# Probable ATP-dependent RNA helicase DHX34 (DHX34), Homo sapiens

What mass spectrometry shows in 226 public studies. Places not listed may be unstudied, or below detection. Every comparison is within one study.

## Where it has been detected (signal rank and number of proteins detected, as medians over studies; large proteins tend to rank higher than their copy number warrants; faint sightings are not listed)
• T-REx-293 cells: #1300 of 8900 (1 study)
• D283 Med cells: #1400 of 9600 (1 study)
• soleus muscle: #1200 of 5800 (1 study)
• iPSC-derived midbrain progenitor cells: #1600 of 6700 (1 study)
• HEK293 Flp-In cells: #2000 of 8400 (1 study)
• OCI-Ly1 cells: #2100 of 7900 (1 study)
• Caco-2 cells: #2300 of 7100 (2 studies, 790 to 3700)
• 1321N1 cells: #2900 of 11000 (1 study)
• SNU-C5 cells (Homo sapiens with Escherichia coli): #3000 of 9100 (1 study)
• SK-MEL-28 cells: #3300 of 11000 (1 study)
• K029A cells: #2600 of 6600 (1 study)
• medulloblastoma: #2900 of 7700 (2 studies, 780 to 4900)
• MOLT-4 cells: #2300 of 5000 (1 study)
• SNU-C5 cells: #2900 of 8000 (1 study)
• Ramos cells: #2700 of 6800 (1 study)
• MDA-MB-468 cells: #3000 of 8200 (2 studies, 2500 to 3500)
• foreskin fibroblasts: #3200 of 9000 (1 study)
• TEX cells: #2800 of 6800 (1 study)
• BT-549 cells: #3000 of 7500 (1 study)
• NCI-H1568 cells: #3000 of 7200 (1 study)
• JJN-3 cells: #3300 of 8400 (1 study)
• KBM-7 cells: #3200 of 7500 (1 study)
• skeletal muscle fibers: #2100 of 3200 (1 study)
• NALM-6 cells: #3400 of 8100 (1 study)
• embryoid bodies: #3300 of 7200 (1 study)
• LS180 cells: #4100 of 11000 (1 study)
• TIG-3 cells: #3200 of 6700 (1 study)
• LM2 cells: #3400 of 7400 (1 study)
• colorectal cancer organoids: #3200 of 6200 (1 study)
• A2780 cells: #3500 of 7600 (2 studies, 3300 to 3700)
• A549 cells (Homo sapiens with Simian adenovirus Y25 with Severe acute respiratory syndrome coronavirus 2): #3200 of 6400 (1 study)
• glioma stem cells: #3700 of 8500 (2 studies, 1700 to 5700)
• SCaBER cells: #3000 of 5400 (1 study)
• HEK293T cells: #3600 of 7300 (15 studies, middle half 3100 to 4200)
• GP2d cells: #3400 of 6700 (1 study)
• induced pluripotent stem cells: #3800 of 8000 (5 studies, 3300 to 4300)
• cultured breast cell line: #3600 of 6900 (1 study)
• NCI-H929 cells: #4000 of 8500 (1 study)
• MDA-MB-231 cells: #4200 of 9500 (2 studies, 4100 to 4400)
• Flp-In T-REx 293 cells: #4000 of 8300 (1 study)
• Caco-2 cells (Homo sapiens with Severe acute respiratory syndrome coronavirus 2): #3800 of 7400 (1 study)
• A549 cells (Homo sapiens with Influenza A virus): #4100 of 8600 (3 studies, 3600 to 5800)
• HCT116 cells: #3900 of 7800 (9 studies, middle half 3700 to 4400)
• Calu-3 cells (Homo sapiens with Severe acute respiratory syndrome coronavirus 2): #3800 of 7400 (2 studies, 3700 to 3900)
• peripheral blood leukemia cells: #3300 of 5600 (3 studies, 3100 to 3700)
• MM.1S cells: #3900 of 7600 (2 studies, 3300 to 4500)
• 22Rv1 cells: #3800 of 7000 (2 studies, 3100 to 4500)
• HCCLM3 cells: #3400 of 5800 (1 study)
• OV231 cells: #3800 of 7200 (1 study)
• RC-K8 cells: #4100 of 7800 (1 study)
• A549-hACE2 cells: #3800 of 6700 (1 study)
• T-ALL cells: #4000 of 7500 (1 study)
• HCT-15 cells: #3400 of 5400 (1 study)
• peripheral blood AML blasts: #3500 of 5500 (1 study)
• A549-hACE2 cells (Homo sapiens with Severe acute respiratory syndrome coronavirus 2): #3800 of 6700 (1 study)
• OV81.2 cells: #4000 of 7200 (1 study)
• Jurkat cells: #4100 of 7700 (3 studies, 2500 to 4600)
• SK-BR-3 cells: #3500 of 5600 (1 study)
• embryonic stem cells: #4300 of 8100 (4 studies, 3400 to 4500)
• HEK293T cells (Homo sapiens with Severe acute respiratory syndrome coronavirus 2): #3400 of 5200 (1 study)
• T47D cells: #3600 of 5600 (1 study)
• BLM cells: #4200 of 7700 (1 study)
• HEK293 cells: #4200 of 7700 (16 studies, middle half 4000 to 4700)
• A375 cells: #4300 of 8000 (3 studies, 4100 to 5200)
• Calu-3 cells: #4100 of 7400 (1 study)
• hESC-derived organoids: #4100 of 7200 (1 study)
• RCC4 cells: #3800 of 6300 (1 study)
• MEL202 R625G-DEG cells: #4300 of 7900 (1 study)
• iPSC-derived neurons: #4200 of 7500 (2 studies, 3400 to 5000)
• cervical squamous cell carcinoma cells: #3900 of 6300 (1 study)
• A549 cells (Homo sapiens with Influenza B virus): #3600 of 5300 (1 study)
• BT-474 cells: #4300 of 7700 (2 studies, 3700 to 4900)
• Huh7 cells: #4700 of 9000 (4 studies, 3900 to 5700)
• K562 cells: #4300 of 7600 (8 studies, middle half 3700 to 4700)
• SK-MEL-147 cells: #4500 of 8000 (1 study)
• UM-UC-3 cells: #3600 of 5200 (1 study)
• RKO cells: #4300 of 7300 (3 studies, 3800 to 5000)
• A549 cells: #4400 of 7500 (14 studies, middle half 4200 to 5000)
• SW620 cells: #4500 of 7900 (1 study)
• Mast97 cells: #4700 of 8700 (1 study)
• cancer cell lines: #4300 of 7300 (1 study)
• 293T cells (Homo sapiens with Severe acute respiratory syndrome coronavirus 2): #4400 of 7600 (1 study)
• H441 cells: #4500 of 7700 (2 studies, 4400 to 4600)
• MFM223 and MDA-MB-231 cells: #4200 of 6900 (1 study)
• PC-3 cells: #4900 of 9000 (1 study)
• 293T cells: #4400 of 7600 (1 study)
• SH-SY5Y cells: #4900 of 9000 (6 studies, 3600 to 6200)
• Merkel cell carcinoma xenograft tumor (Homo sapiens with Mus musculus): #5300 of 11000 (1 study)
• MIA PaCa-2 cells: #4000 of 6100 (1 study)
• SUM159PT cells: #4100 of 6400 (1 study)
• BT-20 cells: #4700 of 8100 (1 study)
• CD4+ T cells: #4500 of 7700 (1 study)
• neural stem cells: #4800 of 8400 (2 studies, 4200 to 5300)
• prostate cancer cells: #5100 of 9600 (1 study)
• NCI-H2030 cells: #4700 of 7900 (1 study)
• AML cells: #4000 of 5700 (1 study)
• KM12 cells: #4300 of 6700 (1 study)
• hTERT RPE-1 cells: #4700 of 7800 (2 studies, 4400 to 4900)
• NCI-H1975 cells: #4700 of 7900 (1 study)
• COR-L24 cells: #4900 of 8500 (1 study)
• lymphoma cell lines: #5100 of 9100 (1 study)
• MAST109 cells: #5000 of 8700 (1 study)
• OVCAR-3 cells: #5000 of 8700 (2 studies, 4600 to 5400)
• HepG2 cells: #4900 of 8200 (5 studies, 4500 to 5300)
• U2OS cells: #4800 of 7800 (6 studies, 3700 to 6000)
• LPS141 cells: #4900 of 8200 (1 study)
• HMC3 cells: #4900 of 8200 (1 study)
• iPSC-derived cardiomyocytes: #5800 of 11000 (1 study)
• Hep3B2.1-7 cells: #4500 of 6600 (1 study)
• MCF7 cells: #5100 of 8600 (3 studies, 3900 to 5900)
• medulloblastoma tumor: #5000 of 8300 (1 study)
• Flp-In 293 cells: #4800 of 7700 (1 study)
• SW480 cells: #5000 of 8200 (4 studies, 4100 to 5700)
• Ishikawa cells: #4600 of 6800 (1 study)
• HMy2.C1R cells: #4900 of 7700 (1 study)
• trophectoderm-like cells: #5200 of 8600 (1 study)
• HT-1080 cells: #5200 of 8500 (2 studies, 5100 to 5300)
• SK-MEL-2 cells: #5100 of 8000 (1 study)
• TT cells: #5200 of 8100 (1 study)
• endothelial colony forming cells: #5200 of 8300 (1 study)
• iPSC-derived endothelial cells: #4700 of 6700 (1 study)
• LNCaP cells: #5400 of 8800 (1 study)
• Huh7 cells (Homo sapiens with MERS coronavirus): #4800 of 6900 (1 study)
• Huh7 cells (Homo sapiens with Severe acute respiratory syndrome coronavirus 2): #5000 of 7600 (1 study)
• giant cell tumor of bone cells: #4900 of 7000 (1 study)
• SU.86.86 cells: #5200 of 7900 (1 study)
• head and neck squamous cell carcinoma tumor: #5600 of 9200 (1 study)
• HT-29 cells: #5600 of 9100 (3 studies, 4600 to 5900)
• U937 cells: #5000 of 7300 (1 study)
• kidney tubular epithelial cells: #5600 of 9200 (1 study)
• KYSE-270 cells: #5400 of 8300 (1 study)
• GAMG cells: #5100 of 7400 (1 study)
• A431 cells: #5300 of 8000 (2 studies, 5100 to 5600)
• HaCaT cells: #5700 of 9000 (2 studies, 5200 to 6100)
• lentoid bodies: #5600 of 8700 (1 study)
• NCI-H660 cells: #5800 of 9500 (1 study)
• PANC-1 cells: #5400 of 7800 (3 studies, 4400 to 5400)
• KCNR cells: #5700 of 8700 (1 study)
• LP-1 cells: #5500 of 8100 (1 study)
• OPM-2 cells: #5600 of 8100 (1 study)
• PSN1 cells: #5900 of 8900 (1 study)
• HAP1 cells: #6000 of 8600 (3 studies, 4900 to 6100)

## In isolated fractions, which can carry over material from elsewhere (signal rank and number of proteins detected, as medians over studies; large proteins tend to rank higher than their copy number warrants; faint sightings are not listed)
• RPE1 cells, chromatin: #1100 of 4600 (1 study)

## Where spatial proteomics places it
• nucleus: U2OS cells, NCI-H1975 cells, NCI-H2009 cells, Flp-In 293 cells, CFBE41o- cells

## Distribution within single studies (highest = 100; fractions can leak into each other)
• HCC2157 cells 100, BT-549 cells 82, HCC1599 cells 81, MDA-MB-453 cells 67, down to HCC1937 cells 47
• embryoid bodies 100, induced pluripotent stem cells 98, foreskin fibroblasts 43
• HEK293T cells 100, HCT116 cells 98, U2OS cells 76, RPE1 cells 52
• fractions of neural stem cells: nucleus 100, whole 49, cytosol 35

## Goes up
• primary B cells isolated from human peripheral blood and cultured; EBV infection (2 days) vs uninfected: 1.4x (n=3)
• primary B cells isolated from human peripheral blood and cultured; EBV infection (4 days) vs uninfected: 1.7x (n=3)
• primary B cells isolated from human peripheral blood and cultured; EBV infection (7 days) vs uninfected: 1.5x (n=3)
• crude chromatin fraction of human HEK293 cells; heat shock vs control: 2.4x (n=3)
• crude chromatin fraction of human HEK293 cells; heat shock followed by recovery vs control: 3.1x (n=3)
• human FreeStyle 293-F (HEK293) suspension cells; AAV5 triple transfection (72 h) vs mock transfection: 2.4x (n=3)
• human HEK293 wild-type cells; hypoxia (1% O2, 1 week) vs normoxia (21% O2): 1.6x (n=3)
• human HEK293T cells; MG132 vs DMSO in cysteine-free medium: 1.6x (n=4)
• human HT-1080 cells; NCGC-6782 (1 µM, 24 h) vs DMSO: 1.7x (n=4)
• human induced pluripotent stem cells 201B7 vs human dermal fibroblasts HDF1388 in culture; iPSC 201B7 vs parental dermal fibroblasts: 9.7x (n=3)
• human Ff-I01 iPSCs differentiated into hepatocyte-like cells in 2D culture; day 7 of differentiation vs day 0 iPSCs: 1.5x (n=3)
• early-stage non-small cell lung cancer tumours; large cell neuroendocrine carcinoma vs adenocarcinoma: 1.4x (n=10)
• human MDA-MB-231 triple-negative breast cancer cells; TR-57 (150 nM, 48 h) vs DMSO vehicle: 1.6x (n=11)
• human induced pluripotent stem cell-derived retinal pigment epithelium monolayers; 12 h after enzymatic dissociation vs undissociated monolayer: 1.4x (n=3)
• human induced pluripotent stem cell-derived retinal pigment epithelium monolayers; 48 h after enzymatic dissociation vs undissociated monolayer: 1.4x (n=3)
• in vitro differentiated human SGBS adipocytes; 10 µM TBBPA vs DMSO (4 days): 1.5x (n=4)
• in vitro differentiated human SGBS adipocytes; 10 µM TBBPS vs DMSO (4 days): 1.7x (n=4)
• human SUM159 breast cancer cells; MZ1-resistant vs parental: 2.2x (n=4)
• human U251 glioblastoma cells under continuous temozolomide treatment; temozolomide for 6 days vs untreated: 1.9x (n=5)
• human U937 promonocytic cells; DON vs untreated: 1.4x (n=3)

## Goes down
• human 1BR3-hTERT immortalized fibroblasts; 6 Gy irradiation (48 h) vs untreated, in PBRM1 knockout cells: 1.6x (n=2)
• human A375 melanoma cells; CR-1-31-B (10 nM, 36 h) vs DMSO: 1.6x (n=4)
• human A549 lung adenocarcinoma cells; bleomycin (60 ug/mL, 72 h) vs DMSO control: 1.6x (n=5)
• human A549 lung adenocarcinoma cells; dexamethasone (1 µM, 48 h) vs untreated: 1.7x (n=4)
• cultured human cells; covalent PIN1 inhibitor CL41 vs DMSO: 1.7x (n=2)
• cultured human cells; covalent PIN1 inhibitor CL71 vs DMSO: 1.3x (n=2)
• human GSC456 glioblastoma stem cells; YRDC knockdown vs control knockdown, both in high threonine medium: 1.4x (n=4)
• human Huh7.5 hepatoma cells transduced with lentivirus; dengue virus 2 infection vs mock, in empty-vector control cells: quantified only in control mock (n=5)
• proliferative early-passage human IMR90 lung fibroblasts; DMAG-17 (3 days) vs untreated: 2.3x (n=3)
• induced hepatocytes differentiated from human iPSCs in culture vs human induced pluripotent stem cells; induced hepatocytes vs iPSCs, both control: quantified only in iPSC control (n=5)
• H9 human embryonic stem cells differentiating into induced neurons by NGN2 induction; day 2 vs day 0 of neuronal differentiation: 1.3x (n=2)
• H9 human embryonic stem cells differentiating into induced neurons by NGN2 induction; day 8 vs day 0 of neuronal differentiation: 1.4x (n=2)
• H9 human embryonic stem cells differentiating into induced neurons by NGN2 induction; day 10 vs day 0 of neuronal differentiation: 1.3x (n=2)
• human iPSC-derived cells carrying doxycycline-inducible NGN2, cultured feeder-free; day 7 of neuronal induction vs undifferentiated iPSCs: 1.9x (n=3)
• human iPSC-derived cells carrying doxycycline-inducible NGN2, cultured feeder-free; day 14 of neuronal induction vs undifferentiated iPSCs: 1.6x (n=3)
• human induced pluripotent stem cells differentiated into keratinocytes in culture; day 17 of differentiation vs day 0: 2.2x (n=5)
• human KOLF2.1J iPSCs differentiated into neurons in culture; day 7 of neuronal differentiation vs undifferentiated iPSCs: 5.2x (n=5)
• human KOLF2.1J iPSCs differentiated into neurons in culture; day 10 of neuronal differentiation vs undifferentiated iPSCs: 3.2x (n=5)
• human KOLF2.1J iPSCs differentiated into neurons in culture; day 14 of neuronal differentiation vs undifferentiated iPSCs: 4.5x (n=5)
• human KOLF2.1J iPSCs differentiated into neurons in culture; day 21 of neuronal differentiation vs undifferentiated iPSCs: 5.1x (n=5)
• NP-40-soluble proteins of human K562 cells; heat shock (0 h recovery) vs mock shock: 1.5x (n=3)
• human LNCaP prostate cancer cells vs human RWPE-1 benign prostate epithelial cells; LNCaP prostate cancer cells vs benign RWPE-1 cells, both in MEM: 1.6x (n=3)
• human MM.1S multiple myeloma cells; E14 (1 µM, 18 h) vs DMSO: 1.7x (n=4)
• human PANC-1 pancreatic cancer cells; RMC-7977 (168 h) vs DMSO: 1.6x (n=3)
• human PC3 prostate cancer cells vs human RWPE-1 benign prostate epithelial cells; PC3 prostate cancer cells vs benign RWPE-1 cells, both in MEM: 2.4x (n=3)
• human PC3 cells; compound T (48 h) vs DMSO: 1.9x (n=3)
• human ReNcell neural stem cells differentiated into neurons; day 3 vs day 0 of neuronal induction, 2D culture: 1.8x (n=2)
• human ReNcell neural stem cells differentiated into neurons; day 8 vs day 0 of neuronal induction, 2D culture: 2.8x (n=2)
• human ReNcell neural stem cells differentiated into neurons; day 18 vs day 0 of neuronal induction, 2D culture: 2.6x (n=2)
• human SH-SY5Y neuroblastoma cells; differentiation for 10 days vs undifferentiated, wild type: 2.1x (n=3)
• human SKOV3-IP1 ovarian cancer cells; 500 nM decitabine vs untreated: 2.5x (n=3)
• chromatin fraction of human U2OS cells; H2O2 (60 min) vs untreated: 1.8x (n=4)
• human WI-38 fibroblast cells; aging vs control: 2.7x

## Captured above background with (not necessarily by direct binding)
• BioID streptavidin pull-downs of BirA*-ARGLU1 from human Flp-In T-REx 293 cells vs streptavidin pull-downs of BirA* control from human Flp-In T-REx 293 cells; BirA*-ARGLU1 pull-down vs BirA* alone, both vehicle-treated: quantified only in ARGLU1 vehicle (n=2)
• chromatin immunoprecipitates from doxycycline-induced human H9-TCF7L1 embryonic stem cells; anti-FLAG (FLAG-TCF7L1) pull-down vs IgG control: quantified only in FLAG-TCF7L1 (n=3)
• Strep affinity pull-downs from human HEK293T cells; TwinStrep-AMPK alpha1 pull-down vs vector control pull-down: 11x (n=3)

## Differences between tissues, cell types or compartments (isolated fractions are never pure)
• Homo sapiens CD4+ T cells; nucleus vs cytosol, resting cells: 4.7x higher (n=3)
• Homo sapiens; fibroblasts vs iPSCs: 2.3x lower (n=3)
• Homo sapiens; foreskin fibroblasts vs HS980 embryonic stem cells: 1.4x lower (n=3)
• Homo sapiens HEK293F cells; nuclear fraction vs cytoplasmic fraction: 3.5x higher (n=4)
• human neural stem cells; nucleus vs whole cell input: 2x higher (n=4)
• human neural stem cells; nucleus vs cytosol: 2.6x higher (n=4)

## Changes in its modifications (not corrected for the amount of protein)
• S749 and/or S750 phosphorylation (Q14147): human 59M ovarian cancer cells; CT45 siRNA vs control siRNA, carboplatin: 1.6x higher (n=4)
• S976 phosphorylation (Q14147): human BL-2 Burkitt lymphoma cells; 30 min anti-IgM stimulation vs unstimulated, both with DMSO solvent: 1.5x higher (n=2)